## Clic1 Chloride intracellular channel protein 1, Mus musculus [Q9Z1Q5] (entries 1 to 274 of 549)

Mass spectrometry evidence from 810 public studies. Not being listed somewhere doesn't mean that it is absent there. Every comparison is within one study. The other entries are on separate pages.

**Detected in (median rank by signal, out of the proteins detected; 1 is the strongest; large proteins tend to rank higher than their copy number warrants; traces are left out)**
• preMegE bone marrow progenitors | #42 of 4200 (1 study)
• thymus | #74 of 7800 (3 studies, 67 to 120)
• γδT17 cells | #66 of 6100 (1 study)
• mast cells | #76 of 6600 (1 study)
• Hoxb8-derived macrophages | #72 of 5100 (2 studies, 63 to 81)
• macrophages | #76 of 5500 (2 studies, 25 to 130)
• renal proximal tubule cells | #55 of 2000 (1 study)
• Hoxb8-derived neutrophils | #77 of 3900 (1 study)
• Hoxb8 progenitor cells | #93 of 4800 (1 study)
• peritoneal macrophages | #120 of 6800 (1 study)
• peritoneal mast cells | #96 of 4700 (1 study)
• activated T cells | #70 of 2300 (1 study)
• natural killer cells | #100 of 4600 (2 studies, 95 to 100)
• preCFU-E bone marrow progenitors | #100 of 4400 (1 study)
• kidney glomerulus | #140 of 8800 (1 study)
• RAW264.7 cells (Mus musculus with Streptococcus suis) | #83 of 2800 (1 study)
• C2C12 cells | #120 of 6100 (2 studies, 93 to 150)
• MutuDC cells | #130 of 6400 (1 study)
• J774A.1 cells | #92 of 3200 (2 studies, 90 to 93)
• cytotoxic T cells | #130 of 6600 (5 studies, 110 to 170)
• forearm bone | #130 of 6400 (1 study)
• bone marrow-derived macrophages | #100 of 3600 (13 studies, middle half 85 to 240)
• bone marrow inflammatory monocytes | #140 of 6700 (1 study)
• bEnd.3 cells | #130 of 5300 (2 studies, 95 to 160)
• CD4+ T cells | #140 of 6100 (9 studies, middle half 130 to 160)
• pelvis | #140 of 6100 (1 study)
• immortalized bone marrow-derived macrophages | #120 of 4400 (5 studies, 100 to 410)
• T cells | #130 of 5100 (4 studies, 73 to 210)
• activated B cells | #170 of 7800 (2 studies, 87 to 250)
• glomerular endothelial cells | #120 of 4000 (1 study)
• spleen T cells | #110 of 3300 (1 study)
• C2C12 myoblasts | #81 of 1700 (1 study)
• CT26 cells | #92 of 2100 (1 study)
• calvarial osteoblasts | #140 of 4800 (1 study)
• activated splenocytes | #140 of 5000 (1 study)
• BV-2 cells | #160 of 6000 (5 studies, 150 to 370)
• cultured microglia | #180 of 7000 (1 study)
• spleen | #160 of 6100 (13 studies, middle half 140 to 200)
• RAW264.7 cells | #130 of 3800 (6 studies, 69 to 440)
• calvaria | #150 of 4600 (1 study)
• lung neutrophils | #140 of 4000 (2 studies, 110 to 170)
• 3T3-L1 adipocytes | #130 of 3000 (1 study)
• AML12 cells | #150 of 4100 (3 studies, 120 to 190)
• microglia | #170 of 5600 (10 studies, middle half 160 to 290)
• alveolar macrophages | #150 of 4000 (1 study)
• iKras PDAC cells | #170 of 5100 (1 study)
• CD8+ T cells | #200 of 6500 (15 studies, middle half 120 to 350)
• bone marrow-derived macrophages (Mus musculus with Mycobacterium avium) | #110 of 2100 (1 study)
• splenic CD4+ T cells | #100 of 1700 (1 study)
• spleen B cells | #190 of 5900 (2 studies, 170 to 210)
• splenic red pulp macrophages | #200 of 6400 (1 study)
• blood progenitor cells | #230 of 8300 (1 study)
• spinal cord macrophages | #230 of 8400 (1 study)
• pericytes | #180 of 5000 (1 study)
• NIH-3T3 cells | #170 of 4100 (10 studies, middle half 140 to 380)
• BMA3.1A7 cells | #200 of 5500 (1 study)
• T-cell blasts | #180 of 4100 (1 study)
• AML cells | #210 of 5600 (1 study)
• lung adenocarcinoma cells | #220 of 5500 (1 study)
• large intestine | #250 of 7300 (1 study)
• Hepa 1-6 cells | #230 of 6100 (2 studies, 190 to 270)
• monocytic MDSCs | #130 of 1900 (1 study)
• pre-B cells | #160 of 3000 (2 studies, 76 to 240)
• paw skin | #250 of 6900 (2 studies, 200 to 300)
• bone marrow pro/pre-B cells | #190 of 4200 (1 study)
• C2C12 myotubes | #180 of 3700 (4 studies, 87 to 820)
• peritoneal exudate cells | #210 of 4700 (1 study)
• marginal zone B cells | #220 of 4900 (1 study)
• naive CD8+ T cells | #210 of 4700 (2 studies, 120 to 300)
• tear fluid | #110 of 1300 (2 studies, 40 to 180)
• abscess interface (Mus musculus with Staphylococcus aureus) | #140 of 2200 (1 study)
• mammary tumor cells | #160 of 2800 (2 studies, 150 to 180)
• splenic marginal zone B cells | #220 of 4900 (1 study)
• glomeruli | #310 of 9700 (1 study)
• trachea | #110 of 1300 (1 study)
• gonadal white adipocytes | #280 of 7600 (1 study)
• J774A.1 cells (Mus musculus with Mycobacterium smegmatis) | #66 of 430 (1 study)
• bone marrow stromal cells | #90 of 800 (1 study)
• pancreatic cancer cells | #270 of 7100 (1 study)
• bone marrow monocytes | #210 of 4100 (1 study)
• CLU177 cells | #210 of 4100 (1 study)
• leukemia stem cells | #260 of 6100 (2 studies, 190 to 340)
• IMG microglial cells | #300 of 7700 (2 studies, 150 to 450)
• tenocytes | #270 of 6200 (1 study)
• kidney abscess (Mus musculus with Staphylococcus aureus) | #160 of 2100 (1 study)
• bone marrow neutrophils | #220 of 3700 (4 studies, 160 to 250)
• cardiac outflow tract | #290 of 6200 (1 study)
• pluripotent stem cells | #310 of 7000 (1 study)
• embryonic fibroblasts | #260 of 4800 (26 studies, middle half 180 to 350)
• stomach | #330 of 7700 (3 studies, 320 to 520)
• small cell lung cancer cells | #290 of 5700 (1 study)
• liver endothelial cells | #240 of 4100 (1 study)
• hematopoietic progenitor cells | #310 of 6600 (1 study)
• liver sinusoidal endothelial cells | #320 of 6500 (1 study)
• Th17 cells | #270 of 4600 (2 studies, 140 to 400)
• cortical astrocytes | #260 of 3900 (2 studies, 150 to 370)
• kidney tubules | #330 of 6100 (2 studies, 300 to 350)
• B cells | #330 of 6000 (3 studies, 130 to 680)
• cecum | #280 of 4200 (1 study)
• bone marrow-derived dendritic cells | #230 of 2900 (2 studies, 180 to 280)
• LSK hematopoietic stem and progenitor cells | #170 of 1500 (1 study)
• skin fibroblasts | #320 of 5400 (1 study)
• Ba/F3 cells | #310 of 4900 (3 studies, 260 to 320)
• hematopoietic stem cells | #170 of 1500 (3 studies, 160 to 300)
• MEF cells | #320 of 5100 (1 study)
• preosteoclasts | #340 of 5600 (1 study)
• bone marrow | #240 of 2600 (5 studies, 170 to 250)
• lung tumor | #320 of 5000 (2 studies, 270 to 380)
• MPC3 cells | #230 of 2500 (1 study)
• blood basophils | #280 of 3700 (1 study)
• mIMCD-3 cells | #340 of 5100 (2 studies, 240 to 430)
• distal colon | #370 of 6000 (1 study)
• bone marrow myeloid cells | #82 of 300 (1 study)
• peripheral nerve | #260 of 2900 (1 study)
• forepaw | #280 of 3500 (1 study)
• primary myoblasts | #340 of 5000 (2 studies, 170 to 510)
• intestinal organoids | #330 of 4600 (3 studies, 210 to 460)
• intestinal dendritic cells | #120 of 580 (1 study)
• fetal liver HSPCs | #300 of 3800 (1 study)
• colon | #280 of 3300 (12 studies, middle half 260 to 340)
• pulmonary artery smooth muscle cells | #230 of 2200 (1 study)
• blood myeloid cells | #390 of 6000 (1 study)
• N9 microglia | #400 of 6300 (1 study)
• femur | #310 of 3700 (2 studies, 150 to 470)
• hepatoma cells | #480 of 8600 (1 study)
• Pfa1 cells | #330 of 4100 (1 study)
• small intestine | #410 of 6000 (2 studies, 280 to 540)
• cortical GFP-negative cells | #330 of 3900 (2 studies, 180 to 480)
• colon (Mus musculus with Citrobacter rodentium) | #360 of 4700 (1 study)
• LM3 cells | #400 of 5800 (1 study)
• lung | #380 of 5000 (21 studies, middle half 310 to 590)
• proximal colon | #410 of 5900 (1 study)
• bone marrow-derived dendritic cells (Mus musculus with Murine coronavirus) | #280 of 2600 (1 study)
• granulosa cells | #320 of 3200 (1 study)
• cochlea | #200 of 1300 (1 study)
• muscle satellite cells | #290 of 2700 (1 study)
• back skin | #340 of 3600 (1 study)
• glomerulus | #380 of 4200 (5 studies, 200 to 1100)
• reprogrammed hepatocytes | #360 of 3800 (1 study)
• saliva | #310 of 2700 (1 study)
• Pfa1 embryonic fibroblasts | #260 of 1900 (1 study)
• kidney medullary cells | #390 of 4200 (1 study)
• muscle stem cells | #470 of 5900 (2 studies, 140 to 800)
• brain endothelial cells | #370 of 3700 (6 studies, 200 to 630)
• RIL-175 cells | #270 of 1900 (1 study)
• kidney | #430 of 4800 (28 studies, middle half 320 to 550)
• sciatic nerve | #460 of 5500 (6 studies, 240 to 990)
• Hoxb8-FL cells | #320 of 2600 (1 study)
• neocortex | #450 of 5100 (1 study)
• podocytes | #470 of 5500 (2 studies, 240 to 700)
• lung tumor-derived cells | #270 of 1800 (1 study)
• lymph node T cells | #530 of 7000 (1 study)
• ovary | #530 of 6900 (2 studies, 310 to 760)
• synovial fluid | #290 of 2000 (1 study)
• neural progenitor cells | #440 of 4600 (2 studies, 400 to 490)
• LLC cells | #480 of 5500 (1 study)
• intestine | #510 of 6000 (4 studies, 160 to 780)
• kidney cortex | #270 of 1700 (2 studies, 260 to 280)
• cortical cultures | #350 of 2700 (2 studies, 290 to 400)
• pancreatic epithelial cells | #490 of 5400 (1 study)
• E0771 cells | #520 of 6000 (1 study)
• Th2 cells | #580 of 7200 (2 studies, 380 to 770)
• embryo head | #590 of 7400 (1 study)
• immortalized macrophages | #400 of 3400 (2 studies, 380 to 420)
• lymph node fibroblastic reticular cells | #360 of 2800 (1 study)
• forebrain | #600 of 7600 (1 study)
• Neuro-2a cells | #500 of 5200 (4 studies, 340 to 620)
• TtT/GF cells | #310 of 2000 (1 study)
• cortical thymic epithelial cells | #380 of 2900 (1 study)
• embryonic cerebral cortex | #550 of 6200 (2 studies, 360 to 730)
• skin | #360 of 2600 (4 studies, 300 to 440)
• osteoclasts | #410 of 3400 (1 study)
• gonadal adipose tissue | #570 of 6400 (1 study)
• GT1-7 cells | #430 of 3700 (1 study)
• fibroblasts | #570 of 6400 (2 studies, 370 to 770)
• NCU10K cells | #440 of 3600 (1 study)
• aortic root | #370 of 2400 (1 study)
• KPK cells | #460 of 3700 (1 study)
• inhibitory forebrain neurons | #470 of 3800 (1 study)
• mesangial cells | #460 of 3500 (1 study)
• cortical cultures (Mus musculus with Human alphaherpesvirus 1) | #500 of 4100 (1 study)
• MC3T3 cells | #170 of 480 (1 study)
• lung endothelial cells | #240 of 900 (1 study)
• cardiac endothelial cells | #370 of 2100 (1 study)
• subcutaneous white adipose tissue | #630 of 6100 (3 studies, 460 to 1100)
• dorsal root ganglion | #720 of 7900 (3 studies, 530 to 800)
• nucleus pulposus | #530 of 4300 (1 study)
• jejunum | #550 of 4500 (4 studies, 320 to 1400)
• small mesenteric artery | #270 of 1100 (1 study)
• aorta | #430 of 2800 (6 studies, 300 to 520)
• lens fiber cells | #390 of 2300 (1 study)
• sublingual gland | #510 of 3900 (1 study)
• pancreatic islets | #620 of 5500 (7 studies, 490 to 990)
• lung fibroblasts | #700 of 7100 (1 study)
• naive CD4+ T cells | #500 of 3500 (4 studies, 190 to 960)
• induced regulatory T cells | #520 of 3800 (1 study)
• testis | #610 of 5200 (9 studies, middle half 480 to 920)
• reticulocytes | #390 of 2000 (1 study)
• epididymal white adipose tissue | #610 of 4800 (5 studies, 420 to 1100)
• B16-F10 cells | #760 of 7400 (1 study)
• type II pneumocytes | #360 of 1600 (1 study)
• bronchoalveolar lavage fluid | #290 of 1100 (3 studies, 210 to 340)
• neural stem cells | #570 of 4000 (3 studies, 290 to 580)
• cornea (Mus musculus with Homo sapiens) | #260 of 830 (1 study)
• MIN6 cells | #680 of 5600 (2 studies, 650 to 710)
• retinal progenitor cells | #620 of 4700 (1 study)
• alveolar type 2 cells | #560 of 3700 (1 study)
• prostate | #510 of 3100 (2 studies, 410 to 610)
• adipose tissue | #740 of 6500 (1 study)
• ML-1 cells | #780 of 7000 (1 study)
• spinal cord neural stem cells | #680 of 5400 (1 study)
• colon tuft cells | #270 of 830 (1 study)
• cornea | #300 of 1000 (2 studies, 230 to 360)
• Paneth cells | #640 of 4600 (1 study)
• somites | #820 of 7500 (1 study)
• myeloid-derived suppressor cells | #180 of 340 (1 study)
• posterior presomitic mesoderm | #820 of 7400 (1 study)
• gastric epithelial cells | #630 of 4400 (1 study)
• sperm | #620 of 4200 (3 studies, 600 to 960)
• anterior presomitic mesoderm | #830 of 7500 (1 study)
• Paneth cells (Mus musculus with Salmonella enterica) | #640 of 4600 (1 study)
• cortico-hippocampal neurons | #590 of 3800 (1 study)
• intestinal epithelial cells | #820 of 7300 (1 study)
• thoracic aorta | #640 of 4400 (2 studies, 370 to 910)
• colonic mucus | #380 of 1500 (1 study)
• small intestine epithelium | #640 of 4200 (2 studies, 460 to 830)
• neuroblastoma tumor | #900 of 8200 (2 studies, 450 to 1300)
• kidney (Mus musculus with Mouse kidney parvovirus) | #450 of 2100 (1 study)
• embryo | #750 of 5700 (1 study)
• lineage-negative bone marrow cells | #630 of 4000 (1 study)
• pancreatic ductal adenocarcinoma xenograft (Homo sapiens with Mus musculus) | #540 of 2800 (1 study)
• astrocytes | #860 of 6800 (2 studies, 130 to 1600)
• EpH4 cells | #440 of 1800 (1 study)
• seminal vesicle | #250 of 560 (1 study)
• urine | #270 of 640 (3 studies, 210 to 540)
• ascites | #410 of 1500 (2 studies, 340 to 490)
• pancreatic cancer organoids | #790 of 5100 (1 study)
• ileum (Mus musculus with Schistosoma mansoni) | #360 of 1100 (1 study)
• colon crypt stem cells | #450 of 1600 (1 study)
• colon absorptive progenitor cells | #460 of 1600 (1 study)
• head | #880 of 5800 (1 study)
• NSC-34 cells | #930 of 6300 (1 study)
• liver-recruited macrophages | #800 of 4600 (1 study)
• tail tendon | #570 of 2300 (1 study)
• circle of Willis | #750 of 4000 (1 study)
• visceral adipose tissue | #940 of 6300 (2 studies, 860 to 1000)
• colon epithelial cells | #840 of 4700 (5 studies, 93 to 1200)
• colon enterocytes | #480 of 1500 (1 study)
• Y1 cells | #750 of 3400 (1 study)
• submandibular gland | #800 of 3900 (1 study)
• subcutaneous adipose tissue | #1000 of 6200 (2 studies, 840 to 1200)
• ileum | #520 of 1600 (3 studies, 350 to 690)
• amniotic fluid | #300 of 530 (1 study)
• aortic arch | #590 of 1900 (2 studies, 540 to 650)
• lens | #750 of 3100 (2 studies, 560 to 950)
• B16 cells | #1000 of 5600 (1 study)
• colon secretory progenitor cells | #460 of 1100 (1 study)
• blood plasma (Mus musculus with Candida albicans) | #300 of 450 (1 study)
• cancer-associated fibroblasts | #1000 of 5500 (1 study)
• MH22a cells | #1100 of 6300 (1 study)
• middle cerebral artery | #470 of 1100 (1 study)
• colon epithelium (Mus musculus with Citrobacter rodentium) | #1200 of 6300 (1 study)
• pancreas | #1000 of 4800 (4 studies, 570 to 1400)
• feces (microbial community with Mus musculus) | #410 of 750 (1 study)
• Renca cells | #460 of 920 (1 study)
• skeletal muscle endothelial cells | #430 of 810 (1 study)
• right ventricle | #1100 of 4800 (4 studies, 920 to 1600)
• embryonic stem cells | #1100 of 4900 (26 studies, middle half 950 to 1400)
• gastruloids | #1100 of 5000 (1 study)
• KP-1 cells | #920 of 3600 (1 study)
• right atrium | #1100 of 5500 (2 studies, 900 to 1400)
• heart | #970 of 4000 (30 studies, middle half 770 to 1300)
• left ventricle | #1100 of 4700 (6 studies, 940 to 1600)
• diaphragm | #1200 of 6100 (1 study)